== Effect of a bispecific anti-sclerostin/DKK1 antibody on tibial cortical bone in mice with chronic kidney disease ==

Mice with kidney disease induced by an adenine diet received weekly injections of either vehicle or a rodent bispecific antibody. The antibody neutralises sclerostin and DKK1, two secreted inhibitors of Wnt signalling that suppress bone formation. Tibial shafts were analysed after the marrow was removed.

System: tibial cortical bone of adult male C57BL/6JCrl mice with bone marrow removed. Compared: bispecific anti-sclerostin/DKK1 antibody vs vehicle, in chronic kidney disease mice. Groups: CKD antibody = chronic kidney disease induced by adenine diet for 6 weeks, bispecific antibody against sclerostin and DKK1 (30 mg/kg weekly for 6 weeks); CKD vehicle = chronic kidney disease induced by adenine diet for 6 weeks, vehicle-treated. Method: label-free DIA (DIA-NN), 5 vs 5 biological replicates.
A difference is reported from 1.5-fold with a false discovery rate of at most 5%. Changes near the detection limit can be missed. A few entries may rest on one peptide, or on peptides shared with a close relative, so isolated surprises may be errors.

Of 8053 proteins tested, 2 were higher and 2 lower in “CKD antibody” than in “CKD vehicle”.

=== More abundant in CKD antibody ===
Dkk1 (Dickkopf-related protein 1): 61-fold, 5/5 agree; Sost (Sclerostin): 7.6-fold, 5/5 agree.

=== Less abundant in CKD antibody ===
Atp6v1e2 (V-type proton ATPase subunit E 2): 4.2-fold, 2/2 agree; Nsd1 (Nuclear receptor-binding SET-domain protein 1): 3.7-fold, 3/3 agree.

Few proteins changed, and the largest rises were in DKK1 and sclerostin, the two antibody targets, along with an immunoglobulin kappa variable chain. Binding by the antibody can hold its targets in circulation, so these rises need not mean higher production, although the study also found more Sost mRNA in treated bone.